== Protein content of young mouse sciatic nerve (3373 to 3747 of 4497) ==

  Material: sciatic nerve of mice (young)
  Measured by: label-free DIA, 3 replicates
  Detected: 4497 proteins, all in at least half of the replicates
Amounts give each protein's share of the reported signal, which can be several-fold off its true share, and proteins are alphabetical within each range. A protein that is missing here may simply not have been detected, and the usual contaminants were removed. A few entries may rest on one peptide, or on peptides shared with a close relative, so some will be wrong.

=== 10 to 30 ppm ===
Gene name	Protein name
Abcf3	ATP-binding cassette sub-family F member 3
Acsl6	Long-chain-fatty-acid--CoA ligase 6
Adam22	Disintegrin and metalloproteinase domain-containing protein 22
Adam9	Disintegrin and metalloproteinase domain-containing protein 9
Akt3	RAC-gamma serine/threonine-protein kinase
Amacr	Alpha-methylacyl-CoA racemase
Anapc13	Anaphase-promoting complex subunit 13
Ankrd44	Serine/threonine-protein phosphatase 6 regulatory ankyrin repeat subunit B
Aplp2	Amyloid beta precursor like protein 2
Arhgap19	Rho GTPase-activating protein 19
Arhgef17	Rho guanine nucleotide exchange factor 17
Arih1	E3 ubiquitin-protein ligase ARIH1
Arl6	ADP-ribosylation factor-like protein 6
Aspscr1	Tether containing UBX domain for GLUT4
Atg4b	Cysteine protease ATG4B
Atl3	Atlastin-3
Axl/Mertk	Tyrosine-protein kinase receptor UFO
Bag2	BAG family molecular chaperone regulator 2
Bag4	BAG family molecular chaperone regulator 4
Bcl10	B-cell lymphoma/leukemia 10
Bpgm	Bisphosphoglycerate mutase
Camkk1	Calcium/calmodulin-dependent protein kinase kinase 1
Camsap1	Calmodulin-regulated spectrin-associated protein 1
Card19	Caspase recruitment domain-containing protein 19
Ccdc47	PAT complex subunit CCDC47
Cd74	H-2 class II histocompatibility antigen gamma chain
Cd93	Complement component C1q receptor
Cert1	Ceramide transfer protein
Ces1f	Carboxylesterase 1F
Cggbp1	CGG triplet repeat-binding protein 1
Chadl	Chondroadherin-like protein
Cherp	Calcium homeostasis endoplasmic reticulum protein
Cmas	N-acylneuraminate cytidylyltransferase
Coprs	Coordinator of PRMT5 and differentiation stimulator
Crispld2	Cysteine-rich secretory protein LCCL domain-containing 2
Crlf3	Cytokine receptor-like factor 3
Crtc2	CREB-regulated transcription coactivator 2
Crym	Ketimine reductase mu-crystallin
Cryzl2	Quinone oxidoreductase-like protein 2
Ctdp1	RNA polymerase II subunit A C-terminal domain phosphatase
Cul1	Cullin-1
Cwc27	Spliceosome-associated protein CWC27 homolog
Cyp2d11	Cytochrome P450 2D11
Cyp2e1	Cytochrome P450 2E1
Daam2	Disheveled-associated activator of morphogenesis 2
Ddx46	Probable ATP-dependent RNA helicase DDX46
Dgkz	Diacylglycerol kinase zeta
Diras2	GTP-binding protein Di-Ras2
Dkc1	H/ACA ribonucleoprotein complex subunit DKC1
Dlg3	Disks large homolog 3
Dlgap4	Disks large-associated protein 4
Drg1	Developmentally-regulated GTP-binding protein 1
Dtd2	D-aminoacyl-tRNA deacylase 2
Echdc3	Enoyl-CoA hydratase domain-containing protein 3, mitochondrial
Eef1e1	Eukaryotic translation elongation factor 1 epsilon-1
Efemp2	EGF-containing fibulin-like extracellular matrix protein 2
Enpp1	Ectonucleotide pyrophosphatase/phosphodiesterase family member 1
Ephb2	Ephrin type-B receptor 2
Erlec1	Endoplasmic reticulum lectin 1
Exoc4	Exocyst complex component 4
Exoc5	Exocyst complex component 5
Fahd1	Oxaloacetate tautomerase FAHD1, mitochondrial
Fbl	rRNA 2'-O-methyltransferase fibrillarin
Fez1	Fasciculation and elongation protein zeta-1
Flii	Protein flightless-1 homolog
Fmn2	Formin-2
Folh1	Glutamate carboxypeptidase 2
Fundc2	FUN14 domain-containing protein 2
Fut11	GDP-fucose protein O-fucosyltransferase 4
Galnt2	Polypeptide N-acetylgalactosaminyltransferase 2
Gatad2b	Transcriptional repressor p66-beta
Gmppa	Mannose-1-phosphate guanylyltransferase regulatory subunit alpha
Gpr37l1	G-protein coupled receptor 37-like 1
Gprc5b	G-protein coupled receptor family C group 5 member B
H2-Q10	H-2 class I histocompatibility antigen, Q10 alpha chain
Hccs	Holocytochrome c-type synthase
Hcls1	Hematopoietic lineage cell-specific protein
Hdac1/Hdac2	Histone deacetylase 1
Hdac6	Protein deacetylase HDAC6
Hebp1	Heme-binding protein 1
Hip1	Huntingtin-interacting protein 1
Hnmt	Histamine N-methyltransferase
Hnrnpll	Heterogeneous nuclear ribonucleoprotein L-like
Hnrnpul1	Heterogeneous nuclear ribonucleoprotein U-like protein 1
Hspa13	Heat shock 70 kDa protein 13
Icam1	Intercellular adhesion molecule 1
Ifi204	Interferon-activable protein 204
Ifi211/Ifi205a	Interferon-activable protein 211
Ighv1-62-3	Ig heavy chain V region 186-1
Igkv5-48	Immunoglobulin kappa variable 5-48
Ik	Protein Red
Il34	Interleukin-34
Il6st	Interleukin-6 receptor subunit beta
Iqsec1	IQ motif and SEC7 domain-containing protein 1
Jak1	Tyrosine-protein kinase JAK1
Jcad	Junctional cadherin 5-associated protein
Jchain	Immunoglobulin J chain
Kiaa0513	Uncharacterized protein KIAA0513
Krt8	Keratin, type II cytoskeletal 8
Lamtor1	Ragulator complex protein LAMTOR1
Lamtor3	Ragulator complex protein LAMTOR3
Lman2	Vesicular integral-membrane protein VIP36
Lrch3	DISP complex protein LRCH3
Lrpprc	Leucine-rich PPR motif-containing protein, mitochondrial
Ltbp1	Latent-transforming growth factor beta-binding protein 1
Lyn	Tyrosine-protein kinase Lyn
Madd	MAP kinase-activating death domain protein
Man2b2	Epididymis-specific alpha-mannosidase
Maob	Amine oxidase [flavin-containing] B
Map3k4	Mitogen-activated protein kinase kinase kinase 4
Mars1	Methionine--tRNA ligase, cytoplasmic
Mical3	[F-actin]-monooxygenase MICAL3
Micall1	MICAL-like protein 1
Mindy1	Ubiquitin carboxyl-terminal hydrolase MINDY-1
Mindy2	Ubiquitin carboxyl-terminal hydrolase MINDY-2
Mlst8	Target of rapamycin complex subunit LST8
Mndal	Myeloid cell nuclear differentiation antigen-like protein
Mob1a	MOB kinase activator 1A
Mon2	Protein MON2 homolog
Mrpl11	Large ribosomal subunit protein uL11m
Mrpl4	Large ribosomal subunit protein uL4m
Mrpl40	Large ribosomal subunit protein mL40
Mrpl46	Large ribosomal subunit protein mL46
Mrps22	Small ribosomal subunit protein mS22
Mrps28	Small ribosomal subunit protein bS1m
Mta1	Metastasis-associated protein MTA1
Mtatp6	ATP synthase F(0) complex subunit a
Mtcl3	Microtubule cross-linking factor 3
Myoc	Myocilin
Naa15	N-alpha-acetyltransferase 15, NatA auxiliary subunit
Naa25	N-alpha-acetyltransferase 25, NatB auxiliary subunit
Nadk2	NAD kinase 2, mitochondrial
Nav1	Neuron navigator 1
Ncam2	Neural cell adhesion molecule 2
Nckipsd	NCK-interacting protein with SH3 domain
Ndufa11	NADH dehydrogenase [ubiquinone] 1 alpha subcomplex subunit 11
Ndufaf3	NADH dehydrogenase [ubiquinone] 1 alpha subcomplex assembly factor 3
Nfkbia	NF-kappa-B inhibitor alpha
Notch2	Neurogenic locus notch homolog protein 2
Nrbp1	Nuclear receptor-binding protein
Ntn4	Netrin-4
Osbpl6	Oxysterol-binding protein-related protein 6
Oscp1	Protein OSCP1
P01675	Ig kappa chain V-VI region XRPC 44
P01878	Ig alpha chain C region
P06330	Ig heavy chain V region AC38 205.12
Parp1	Poly [ADP-ribose] polymerase 1
Pde1c	Dual specificity calcium/calmodulin-dependent 3',5'-cyclic nucleotide phosphodiesterase 1C
Pdpk1	3-phosphoinositide-dependent protein kinase 1
Pdpr	Pyruvate dehydrogenase phosphatase regulatory subunit, mitochondrial
Pds5b	Sister chromatid cohesion protein PDS5 homolog B
Phykpl	5-phosphohydroxy-L-lysine phospho-lyase
Pi4k2a	Phosphatidylinositol 4-kinase type 2-alpha
Pik3r4	Phosphoinositide 3-kinase regulatory subunit 4
Pitpnm1	Membrane-associated phosphatidylinositol transfer protein 1
Plekha1	Pleckstrin homology domain-containing family A member 1
Plod3	Multifunctional procollagen lysine hydroxylase and glycosyltransferase LH3
Plxnb3	Plexin-B3
Poglut1	Protein O-glucosyltransferase 1
Ppm1g	Protein phosphatase 1G
Ppp1r14c	Protein phosphatase 1 regulatory subunit 14C
Ppp1r8	Nuclear inhibitor of protein phosphatase 1
Ppp2r5e	Serine/threonine-protein phosphatase 2A 56 kDa regulatory subunit epsilon isoform
Ppp4r2	Serine/threonine-protein phosphatase 4 regulatory subunit 2
Prkce	Protein kinase C epsilon type
Prpf8	Pre-mRNA-processing-splicing factor 8
Ptgis	Prostacyclin synthase
Q3TQI7	Splicing factor C9orf78 homolog
Q8BWG4	Uncharacterized protein KIAA1755 homolog
Rab8a	Ras-related protein Rab-8A
Rabl3	Rab-like protein 3
Rad21	Double-strand-break repair protein rad21 homolog
Ralbp1	RalA-binding protein 1
Rbfox2	RNA binding protein fox-1 homolog 2
Rbsn	Rabenosyn-5
Reep1	Receptor expression-enhancing protein 1
Rer1	Protein RER1
Rnf213	E3 ubiquitin-protein ligase RNF213
Rnf25	E3 ubiquitin-protein ligase RNF25
Rpa3	Replication protein A 14 kDa subunit
Rwdd4	RWD domain-containing protein 4
Scamp2	Secretory carrier-associated membrane protein 2
Sdf2l1	Stromal cell-derived factor 2-like protein 1
Selenof	Selenoprotein F
Sfrp5	Secreted frizzled-related protein 5
Sgip1	SH3-containing GRB2-like protein 3-interacting protein 1
Slc25a13	Electrogenic aspartate/glutamate antiporter SLC25A13, mitochondrial
Slc25a51	Mitochondrial nicotinamide adenine dinucleotide transporter SLC25A51
Slc27a4	Long-chain fatty acid transport protein 4
Smarce1	SWI/SNF-related matrix-associated actin-dependent regulator of chromatin subfamily E member 1
Smpx	Small muscular protein
Smyd5	Protein-lysine N-trimethyltransferase SMYD5
Snap47	Synaptosomal-associated protein 47
Snrpb2	U2 small nuclear ribonucleoprotein B''
Spock1	Testican-1
Srpx	Sushi-repeat-containing protein SRPX
Stxbp5	Syntaxin-binding protein 5
Supt5h	Transcription elongation factor SPT5
Syngr1	Synaptogyrin-1
Tacc2	Transforming acidic coiled-coil-containing protein 2
Tatdn1	Deoxyribonuclease TATDN1
Tbc1d10b	TBC1 domain family member 10B
Tbc1d17	TBC1 domain family member 17
Tbce	Tubulin-specific chaperone E
Tbl1x	F-box-like/WD repeat-containing protein TBL1X
Thap11	THAP domain-containing protein 11
Thsd7a	Thrombospondin type-1 domain-containing protein 7A
Thumpd3	tRNA (guanine(6)-N(2))-methyltransferase THUMP3
Timm29	Mitochondrial import inner membrane translocase subunit Tim29
Timm44	Mitochondrial import inner membrane translocase subunit TIM44
Tmem50b	Transmembrane protein 50B
Tmx1	Thioredoxin-related transmembrane protein 1
Tp53bp2	Apoptosis-stimulating of p53 protein 2
Trappc1	Trafficking protein particle complex subunit 1
Trappc12	Trafficking protein particle complex subunit 12
Triap1	TP53-regulated inhibitor of apoptosis 1
Tubgcp4	Gamma-tubulin complex component 4
Tulp3	Tubby-related protein 3
Txnrd3	Thioredoxin reductase 3
Ube2b	Ubiquitin-conjugating enzyme E2 B
Ube3a	Ubiquitin-protein ligase E3A
Ube3c	Ubiquitin-protein ligase E3C
Ube4a	Ubiquitin conjugation factor E4 A
Ugt1a6	UDP-glucuronosyltransferase 1A6
Uqcc1	Ubiquinol-cytochrome c reductase complex assembly factor 1
Vps39	Vam6/Vps39-like protein
Washc5	WASH complex subunit 5
Wdr54	WD repeat-containing protein 54
Zfyve21	Zinc finger FYVE domain-containing protein 21

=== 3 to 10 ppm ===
Gene name	Name
Abhd6	Monoacylglycerol lipase ABHD6
Acap2	Arf-GAP with coiled-coil, ANK repeat and PH domain-containing protein 2
Adgre5	Adhesion G protein-coupled receptor E5
Ago2	Protein argonaute-2
Agps	Alkyldihydroxyacetonephosphate synthase, peroxisomal
Aimp2	Aminoacyl tRNA synthase complex-interacting multifunctional protein 2
Ankrd17	Ankyrin repeat domain-containing protein 17
Aox3	Aldehyde oxidase 3
Apbb1	Amyloid beta precursor protein binding family B member 1
Arhgap23	Rho GTPase-activating protein 23
Atp13a1	Endoplasmic reticulum transmembrane helix translocase
Birc2	Baculoviral IAP repeat-containing protein 2
Bod1l/Bod1	Biorientation of chromosomes in cell division protein 1-like 1
Brsk1	Serine/threonine-protein kinase BRSK1
C1ra	Complement C1r-A subcomponent
Cdc37l1	Hsp90 co-chaperone Cdc37-like 1
Cdkn1c	Cyclin-dependent kinase inhibitor 1C
Cetn2	Centrin-2
Clptm1	Putative lipid scramblase CLPTM1
Cops7b	COP9 signalosome complex subunit 7b
Cracd	Capping protein-inhibiting regulator of actin dynamics
Csnk1d	Casein kinase I isoform delta
Ctdsp1	Carboxy-terminal domain RNA polymerase II polypeptide A small phosphatase 1
Cwc15	Spliceosome-associated protein CWC15 homolog
Dgkg	Diacylglycerol kinase gamma
Dip2a	Disco-interacting protein 2 homolog A
Dlg4	Disks large homolog 4
Dock6	Dedicator of cytokinesis protein 6
Dtx3	Probable E3 ubiquitin-protein ligase DTX3
Ero1a	ERO1-like protein alpha
Exoc8	Exocyst complex component 8
Exosc6	Exosome complex component MTR3
Fam89b	Leucine repeat adapter protein 25
Fblim1	Filamin-binding LIM protein 1
Fbxl20	F-box/LRR-repeat protein 20
Fip1l1	Pre-mRNA 3'-end-processing factor FIP1
Foxo1	Forkhead box protein O1
Gng8	Guanine nucleotide-binding protein G(I)/G(S)/G(O) subunit gamma-8
Gnpnat1	Glucosamine 6-phosphate N-acetyltransferase
Gpkow	G-patch domain and KOW motifs-containing protein
H2-Ab1	H-2 class II histocompatibility antigen, A beta chain
Hbb-b2	Hemoglobin subunit beta-2
Hdac4	Histone deacetylase 4
Hgfac	Hepatocyte growth factor activator serine protease
Hmgcl	Hydroxymethylglutaryl-CoA lyase, mitochondrial
Hsd17b7	3-keto-steroid reductase/17-beta-hydroxysteroid dehydrogenase 7
Iba57	Iron-sulfur cluster assembly factor IBA57, mitochondrial
Ids	Iduronate 2-sulfatase
Itch	E3 ubiquitin-protein ligase Itchy
Kcna2	Potassium voltage-gated channel subfamily A member 2
Kcp	Kielin/chordin-like protein
Lgals3bp	Galectin-3-binding protein
Lgals8	Galectin-8
Limk1	LIM domain kinase 1
Lmbrd1	Lysosomal cobalamin transport escort protein LMBD1
Lzts2	Leucine zipper putative tumor suppressor 2
Mad1l1	Mitotic spindle assembly checkpoint protein MAD1
Man2c1	Alpha-mannosidase 2C1
Map3k20	Mitogen-activated protein kinase kinase kinase 20
Msrb3	Methionine-R-sulfoxide reductase B3, mitochondrial
Mta2	Metastasis-associated protein MTA2
Myo7a	Unconventional myosin-VIIa
Nat8l	N-acetylaspartate synthetase
Ncbp3	Nuclear cap-binding protein subunit 3
Nhp2	H/ACA ribonucleoprotein complex subunit 2
Nisch	Nischarin
Nrdc	Nardilysin
Nup214	Nuclear pore complex protein Nup214
Ogfr	Opioid growth factor receptor
Ogt	UDP-N-acetylglucosamine--peptide N-acetylglucosaminyltransferase 110 kDa subunit
Os9	Protein OS-9
P01660	Ig kappa chain V-III region PC 3741/TEPC 111
Pals1	Protein PALS1
Papss2	Bifunctional 3'-phosphoadenosine 5'-phosphosulfate synthase 2
Pard3	Partitioning defective 3 homolog
Pard3b	Partitioning defective 3 homolog B
Pcyt1b	Choline-phosphate cytidylyltransferase B
Pdgfrb	Platelet-derived growth factor receptor beta
Phactr4	Phosphatase and actin regulator 4
Pik3r1	Phosphatidylinositol 3-kinase regulatory subunit alpha
Pin4	Peptidyl-prolyl cis-trans isomerase NIMA-interacting 4
Pklr	Pyruvate kinase PKLR
Plpp1	Phospholipid phosphatase 1
Pnkd	Probable thioesterase PNKD
Polr2e	DNA-directed RNA polymerases I, II, and III subunit RPABC1
Prpsap1	Phosphoribosyl pyrophosphate synthase-associated protein 1
Psmd8	26S proteasome non-ATPase regulatory subunit 8
Psmg1	Proteasome assembly chaperone 1
Pten	Phosphatidylinositol 3,4,5-trisphosphate 3-phosphatase and dual-specificity protein phosphatase PTEN
Ptk2	Focal adhesion kinase 1
Ptpn23	Tyrosine-protein phosphatase non-receptor type 23
Qars1	Glutamine--tRNA ligase
Rab3gap1	Rab3 GTPase-activating protein catalytic subunit
Rabgap1	Rab GTPase-activating protein 1
Rap1gap2	Rap1 GTPase-activating protein 2
Rarres2	Retinoic acid receptor responder protein 2
Relch	RAB11-binding protein RELCH
Rfesd	Rieske domain-containing protein
Rnf141	RING finger protein 141
Rps24	Small ribosomal subunit protein eS24
Rrm2b	Ribonucleoside-diphosphate reductase subunit M2 B
Rtn4ip1	NAD(P)H oxidoreductase RTN4IP1, mitochondrial
Rtn4rl2	Reticulon-4 receptor-like 2
Sarm1	NAD(+) hydrolase SARM1
Sart3	Spliceosome associated factor 3, U4/U6 recycling protein
Scin	Scinderin
Scn9a	Sodium channel protein type 9 subunit alpha
Sdf4	45 kDa calcium-binding protein
Sec24a	Protein transport protein Sec24A
Sf3b6	Splicing factor 3B subunit 6
Shc4	SHC-transforming protein 4
Shoc2	Leucine-rich repeat protein SHOC-2
Skt	Sickle tail protein
Slc39a7	Zinc transporter SLC39A7
Smarca4	SWI/SNF-related matrix-associated actin-dependent regulator of chromatin subfamily A member 4
Smc3	Structural maintenance of chromosomes protein 3
Sms	Spermine synthase
Spcs3	Signal peptidase complex subunit 3
Spryd4	SPRY domain-containing protein 4
Srp19	Signal recognition particle 19 kDa protein
Srpra	Signal recognition particle receptor subunit alpha
Stim1	Stromal interaction molecule 1
Sytl2	Synaptotagmin-like protein 2
Tbc1d23	TBC1 domain family member 23
Thoc3	THO complex subunit 3
Timm10b	Mitochondrial import inner membrane translocase subunit Tim10 B
Timm22	Mitochondrial import inner membrane translocase subunit Tim22
Timm23	Mitochondrial import inner membrane translocase subunit Tim23
Tmem106b	Transmembrane protein 106B
Tmem254	Transmembrane protein 254
Tnpo2	Transportin-2
Tp53bp1	TP53-binding protein 1
Trafd1	TRAF-type zinc finger domain-containing protein 1
Tsfm	Elongation factor Ts, mitochondrial
Txn2	Thioredoxin, mitochondrial
Ubr1	E3 ubiquitin-protein ligase UBR1
Usf1	Upstream stimulatory factor 1
Vps52	Vacuolar protein sorting-associated protein 52 homolog
Vti1b	Vesicle transport through interaction with t-SNAREs homolog 1B
Washc4	WASH complex subunit 4
Yif1b	Protein YIF1B
Zc3h15	Zinc finger CCCH domain-containing protein 15
Zc3h18	Zinc finger CCCH domain-containing protein 18
Zc3hc1	Zinc finger C3HC-type protein 1
Znf428	Zinc finger protein 428
Zng1	Zinc-regulated GTPase metalloprotein activator 1